**Neurospora crassa tca-14 (fumarate hydratase) [Q7S3Z6]**

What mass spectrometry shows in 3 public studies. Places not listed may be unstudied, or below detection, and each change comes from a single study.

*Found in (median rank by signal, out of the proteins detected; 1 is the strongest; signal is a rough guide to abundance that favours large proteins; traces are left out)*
- mycelium [rank 330 of 3600 (1 study)]
- conidia [rank 340 of 3600 (1 study)]
- cultured cells [rank 370 of 3200 (2 studies, 320 to 420)]